**UPF0696 protein C11orf68 (C11orf68) in Homo sapiens (entries 1 to 215 of 645)**

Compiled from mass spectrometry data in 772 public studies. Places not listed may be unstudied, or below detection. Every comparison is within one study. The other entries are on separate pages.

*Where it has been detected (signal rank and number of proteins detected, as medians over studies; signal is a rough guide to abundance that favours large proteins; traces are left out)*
LGG275 astrocytoma cells	no. 590 of 5300 (1 study)
cultured adipocytes	no. 770 of 6000 (1 study)
H441 cells	no. 890 of 7700 (2 studies, 850 to 940)
umbilical vein endothelial cells	no. 800 of 5900 (3 studies, 360 to 2400)
Panc 10.05 cells	no. 780 of 5500 (1 study)
H1299 cells	no. 910 of 7300 (3 studies, 810 to 1600)
U-87 MG cells	no. 990 of 7900 (2 studies, 850 to 1100)
ES-2 cells	no. 790 of 4800 (1 study)
aortic smooth muscle cells	no. 830 of 5300 (1 study)
Purkinje cells	no. 700 of 3400 (1 study)
LX-2 cells	no. 1000 of 7300 (2 studies, 970 to 1100)
PC-3 cells	no. 1000 of 6400 (9 studies, middle half 740 to 1800)
gingival fibroblasts (Homo sapiens with Human alphaherpesvirus 1)	no. 940 of 5200 (1 study)
2-cell embryo	no. 1000 of 6100 (1 study)
143B cells	no. 890 of 4500 (1 study)
sensorimotor cortex	no. 760 of 3200 (1 study)
IMR-90 cells	no. 1200 of 7500 (1 study)
pelvis bone marrow	no. 1000 of 5500 (1 study)
middle temporal gyrus	no. 810 of 3200 (1 study)
DU145 cells	no. 1100 of 6200 (2 studies, 870 to 1400)
BLM cells	no. 1300 of 7700 (1 study)
germinal vesicle oocytes	no. 1200 of 6000 (1 study)
dermal fibroblasts	no. 1200 of 5700 (8 studies, middle half 930 to 1800)
trigeminal ganglion	no. 820 of 2300 (1 study)
synovial fibroblasts	no. 1300 of 6000 (1 study)
kidney endothelial cells	no. 1600 of 8500 (1 study)
cardiac endothelial cells	no. 1600 of 8400 (1 study)
endothelial colony forming cells	no. 1600 of 8300 (1 study)
GAMG cells	no. 1500 of 7000 (2 studies, 1200 to 1700)
triple-negative breast cancer cells	no. 860 of 2300 (1 study)
Panc-1 cells	no. 1400 of 6200 (6 studies, 1100 to 1700)
limbal epithelial stem cells	no. 1200 of 4100 (1 study)
lung endothelial cells	no. 1700 of 8500 (1 study)
foreskin fibroblasts	no. 1600 of 7200 (1 study)
blood outgrowth endothelial cells	no. 1700 of 8300 (1 study)
H460 cells	no. 1500 of 6500 (1 study)
LS180 cells	no. 2000 of 11000 (1 study)
SK-MEL-2 cells	no. 1600 of 6600 (1 study)
OE33 cells	no. 1400 of 5500 (1 study)
skin fibroblasts	no. 1200 of 3900 (8 studies, middle half 900 to 1600)
cholangiocytes	no. 1700 of 7500 (1 study)
fibroblasts	no. 1600 of 6800 (5 studies, 910 to 4200)
OECM-1 cells	no. 1600 of 6700 (1 study)
cardiac fibroblasts	no. 1300 of 3900 (1 study)
BJ-5ta cells	no. 1600 of 6400 (1 study)
EA.hy926 cells	no. 1800 of 7900 (2 studies, 1300 to 2300)
SK-MEL-147 cells	no. 1800 of 8000 (1 study)
dental pulp stem cells	no. 1400 of 4400 (1 study)
mobilized peripheral blood CD34+ cells	no. 1900 of 8300 (1 study)
LPS141 cells	no. 1700 of 6600 (1 study)
coronary artery endothelial cells	no. 1400 of 4700 (3 studies, 1200 to 1600)
cerebral cortex	no. 1600 of 5500 (5 studies, 1000 to 3200)
dentate gyrus	no. 1500 of 4900 (1 study)
liver endothelial cells	no. 1900 of 8400 (1 study)
KGN cells	no. 1400 of 4100 (3 studies, 1300 to 1700)
lung adenocarcinoma cells	no. 1800 of 7100 (2 studies, 1300 to 2300)
melanoma	no. 1900 of 7300 (3 studies, 1600 to 4100)
iPSC-derived astrocytes	no. 1800 of 6900 (3 studies, 1200 to 4500)
NCI-H1975 cells	no. 2000 of 7900 (1 study)
brain endothelial cells	no. 2000 of 8500 (1 study)
blastocyst	no. 1700 of 5800 (1 study)
RPE1 cells	no. 1400 of 3800 (4 studies, 900 to 1800)
glioblastoma cells	no. 1800 of 6800 (4 studies, 1200 to 4400)
aortic endothelial cells	no. 2100 of 8600 (1 study)
HT-1080 cells	no. 1600 of 5000 (5 studies, 1300 to 2900)
imBMEP-A cells	no. 1300 of 3500 (1 study)
HCA2 fibroblasts	no. 1000 of 2000 (1 study)
EGI-1 cells	no. 1700 of 5800 (1 study)
colorectal tumor	no. 2300 of 10000 (1 study)
substantia nigra	no. 1600 of 5000 (2 studies, 1100 to 2200)
choroid plexus organoids	no. 1800 of 6300 (1 study)
skin	no. 1600 of 5000 (4 studies, 1500 to 1700)
rectal cancer	no. 1500 of 4000 (1 study)
neural stem cells	no. 2100 of 8400 (2 studies, 1600 to 2600)
Hs68 cells	no. 780 of 1200 (1 study)
meibomian gland carcinoma cells	no. 1400 of 3800 (1 study)
skeletal muscle fibers	no. 1200 of 2400 (3 studies, 930 to 2100)
exocrine pancreas	no. 1800 of 5800 (2 studies, 1600 to 2000)
SNU-C5 cells (Homo sapiens with Escherichia coli)	no. 2200 of 9100 (1 study)
SW1990 cells	no. 2000 of 7000 (1 study)
Merkel cell carcinoma xenograft tumor (Homo sapiens with Mus musculus)	no. 2400 of 11000 (1 study)
brain	no. 1600 of 4700 (5 studies, 810 to 3100)
bone marrow mesenchymal stromal cells	no. 1600 of 4800 (2 studies, 1600 to 1700)
ABC-1 cells	no. 1400 of 3300 (1 study)
U2OS cells	no. 1900 of 6400 (15 studies, middle half 1700 to 2800)
vertebra bone marrow	no. 1800 of 5400 (1 study)
frontal cortex	no. 1500 of 3900 (4 studies, 1300 to 1800)
CA1 region of hippocampus	no. 1800 of 5300 (1 study)
SNU-C5 cells	no. 2200 of 8000 (1 study)
perirhinal cortex	no. 1700 of 4900 (1 study)
skeletal muscle myotubes	no. 1400 of 3400 (2 studies, 1300 to 1500)
chronic lymphocytic leukemia cells	no. 1500 of 3800 (3 studies, 770 to 2000)
medulloblastoma tumor	no. 2300 of 8300 (1 study)
jejunal enteroids	no. 2000 of 6700 (1 study)
T cells	no. 1800 of 5300 (2 studies, 1700 to 1900)
intestine	no. 1300 of 2600 (1 study)
HGEK-16 gingival keratinocytes (Homo sapiens with Aggregatibacter aphrophilus)	no. 1400 of 3300 (1 study)
HPNE cells	no. 1800 of 4900 (1 study)
MRC-5 cells (Homo sapiens with Simian adenovirus Y25 with Severe acute respiratory syndrome coronavirus 2)	no. 1900 of 5900 (1 study)
DKFZ-BT40 cells	no. 1900 of 5600 (1 study)
VCaP cells	no. 2000 of 6300 (2 studies, 1600 to 2400)
breast tumor	no. 1800 of 4900 (3 studies, 1700 to 3300)
A549 cells (Homo sapiens with Influenza A virus)	no. 2300 of 8600 (3 studies, 2300 to 3700)
HEK293A cells	no. 1700 of 4400 (1 study)
skull bone marrow	no. 1700 of 4300 (1 study)
UM-UC-3 cells	no. 1700 of 4100 (2 studies, 1600 to 1700)
JHOC-5 cells	no. 2100 of 6900 (2 studies, 1500 to 2700)
MEG-01 cells	no. 2200 of 7300 (2 studies, 2100 to 2200)
SNU-387 cells	no. 2000 of 6300 (2 studies, 2000 to 2100)
RCC4 cells	no. 2100 of 6300 (1 study)
jejunal mucosa	no. 2100 of 6400 (1 study)
MelJuSo cells	no. 2100 of 6700 (1 study)
HUVEC	no. 2300 of 7500 (4 studies, 1900 to 2900)
pancreatic cancer cell lines	no. 1500 of 3500 (1 study)
cerebral organoids	no. 2100 of 6500 (6 studies, 1800 to 3600)
MRC-5 cells	no. 2000 of 5900 (1 study)
OVSAHO cells	no. 1800 of 5000 (1 study)
olfactory neuroepithelial cells	no. 1400 of 2900 (1 study)
skeletal muscle	no. 1500 of 3200 (7 studies, 1200 to 2600)
colorectal adenoma	no. 1900 of 5200 (2 studies, 1500 to 2300)
A431 cells	no. 2300 of 7900 (3 studies, 2100 to 3900)
naive T cells	no. 1900 of 5400 (1 study)
BT-474 cells	no. 2000 of 5800 (4 studies, 1800 to 2500)
left ventricle myocardium	no. 1400 of 2800 (1 study)
HFFF-TERT fibroblasts (Homo sapiens with human cytomegalovirus)	no. 2000 of 5800 (1 study)
MIA PaCa-2 cells	no. 2000 of 5600 (8 studies, middle half 1600 to 2600)
liver metastasis	no. 2200 of 7000 (1 study)
cancer-associated fibroblasts	no. 2200 of 6700 (2 studies)
OPM-2 cells	no. 2400 of 8100 (1 study)
entorhinal cortex	no. 1900 of 4800 (1 study)
AC16 cells (Homo sapiens with Severe acute respiratory syndrome coronavirus 2)	no. 1800 of 4400 (1 study)
Hep3B2.1-7 cells	no. 2200 of 6600 (1 study)
fibroblasts (Homo sapiens with Human betaherpesvirus 5)	no. 2200 of 6900 (1 study)
MDA-MB-231 cells	no. 1900 of 4900 (30 studies, middle half 1500 to 2300)
leukemic stem/progenitor cells	no. 2400 of 7800 (1 study)
exocrine pancreas parenchyma	no. 2100 of 5900 (1 study)
hepatocytes	no. 1700 of 4000 (2 studies, 1600 to 1900)
SUM159PT cells	no. 2100 of 5600 (3 studies, 1500 to 2200)
trophectoderm-like cells	no. 2600 of 8600 (1 study)
SNU-423 cells	no. 2200 of 6600 (1 study)
medulloblastoma	no. 2400 of 7700 (2 studies, 2200 to 2600)
ARPE-19 cells	no. 2200 of 6600 (2 studies, 1600 to 2900)
AC16 cells	no. 2200 of 6500 (2 studies, 1600 to 2900)
LM2 cells	no. 2400 of 7400 (1 study)
iPSC-derived dopaminergic neurons	no. 2600 of 8800 (1 study)
iPSC-derived neurons	no. 2300 of 6800 (4 studies, 1600 to 4100)
cerebellum	no. 1700 of 3500 (4 studies, 1400 to 2200)
A375R cells	no. 2100 of 5600 (1 study)
HT-29 cells	no. 2700 of 9100 (3 studies, 2200 to 3700)
1321N1 cells	no. 2900 of 11000 (1 study)
peripheral blood mononuclear cells	no. 2100 of 5700 (4 studies, 1400 to 3900)
low-grade serous ovarian carcinoma cell lines	no. 2100 of 5500 (1 study)
LNCaP cells	no. 2300 of 6300 (5 studies, 1800 to 2700)
SW620 cells	no. 2400 of 6800 (3 studies, 2000 to 3600)
brain microvascular endothelial cells	no. 2000 of 4900 (5 studies, 1800 to 2400)
bone marrow mesenchymal stem cells	no. 2100 of 5500 (2 studies, 1200 to 3000)
SK-OV-3 cells	no. 1900 of 4400 (4 studies, 1400 to 2500)
granulosa cells	no. 2200 of 5700 (1 study)
NIH:OVCAR-3 cells	no. 2000 of 4900 (1 study)
mesenchymal stem cells	no. 2300 of 6300 (3 studies, 2000 to 2500)
thoracic aorta	no. 2400 of 6800 (1 study)
SaOS-2 cells	no. 2100 of 5400 (2 studies, 2000 to 2200)
myoblasts	no. 1700 of 3400 (1 study)
pancreatic islets	no. 2200 of 5800 (2 studies)
brain organoids (Homo sapiens with Oropouche virus)	no. 2100 of 5200 (1 study)
anterior lens capsule	no. 2200 of 5500 (1 study)
pluripotent stem cells	no. 2200 of 5600 (1 study)
KURAMOCHI cells	no. 2100 of 5100 (1 study)
ovary	no. 1800 of 3600 (2 studies, 1400 to 2100)
A375 cells	no. 2300 of 6000 (12 studies, middle half 2100 to 2600)
platelets	no. 1800 of 3500 (3 studies, 1200 to 2300)
MDA-MB-231-LM2 cells	no. 2200 of 5600 (1 study)
NCH82 cells	no. 1500 of 2600 (1 study)
left ventricle	no. 2200 of 5600 (4 studies, 2100 to 3200)
PANC-1 and stellate cell co-culture	no. 1400 of 2200 (1 study)
urinary bladder	no. 2000 of 4600 (1 study)
EBC-1 cells	no. 2500 of 7100 (1 study)
CaOV3 cells	no. 2100 of 5000 (1 study)
iPSC-derived midbrain dopaminergic neurons	no. 2500 of 6800 (2 studies)
A2780 cells	no. 2600 of 7300 (3 studies, 2500 to 2800)
hTERT RPE-1 cells	no. 2600 of 7100 (3 studies, 1900 to 3100)
WI-38 cells	no. 1500 of 2500 (1 study)
HFF-1 cells	no. 2100 of 4700 (4 studies, 1800 to 2700)
medulla oblongata	no. 1700 of 2900 (1 study)
myoblasts (Homo sapiens with Zika virus)	no. 1800 of 3300 (1 study)
KM12SM cells	no. 2500 of 6700 (1 study)
HPAF-II cells	no. 2200 of 4900 (1 study)
U251 cells	no. 2500 of 6600 (2 studies, 2100 to 3000)
mitral valve	no. 1700 of 3000 (1 study)
articular chondrocytes	no. 2600 of 7200 (1 study)
T47D cells	no. 2300 of 5700 (4 studies, 2000 to 3400)
SK-MEL-28 cells	no. 3200 of 11000 (1 study)
liver sinusoidal endothelial cells	no. 2600 of 6800 (1 study)
prostate cancer organoids	no. 2600 of 7100 (1 study)
cytotrophoblast progenitor cells	no. 1700 of 2900 (1 study)
MM.1S cells	no. 2600 of 6800 (5 studies, 1600 to 4200)
LP-1 cells	no. 2800 of 8100 (1 study)
iPSC-derived endothelial cells	no. 2500 of 6700 (1 study)
dermal microvascular endothelial cells	no. 2500 of 6700 (2 studies, 1900 to 3200)
tumor pericytes	no. 2300 of 5600 (1 study)
myotubes	no. 2200 of 4800 (1 study)
PL45 cells	no. 1600 of 2500 (1 study)
HGEK-16 gingival keratinocytes (Homo sapiens with Aggregatibacter actinomycetemcomitans)	no. 1800 of 3300 (1 study)
iPSC-derived cortical neurons	no. 2300 of 5500 (2 studies, 1500 to 3100)
coronary artery smooth muscle cells	no. 1900 of 3600 (2 studies, 1700 to 2100)
MD55A3 cells	no. 2700 of 7700 (1 study)
SCC61 cells	no. 1800 of 3300 (1 study)
hematopoietic stem cells	no. 1900 of 3500 (1 study)
blood platelets	no. 1900 of 3700 (2 studies, 1600 to 2300)
HGEK-16 gingival keratinocytes (Homo sapiens with Aggregatibacter aphrophilus with Aggregatibacter actinomycetemcomitans)	no. 1800 of 3300 (1 study)
SQ20B cells	no. 1800 of 3200 (1 study)
HFFF2 cells	no. 2600 of 6700 (1 study)
lymphoma cell lines	no. 3000 of 9100 (1 study)
memory T cells	no. 2400 of 5500 (1 study)
HGEK-16 gingival keratinocytes	no. 1800 of 3100 (1 study)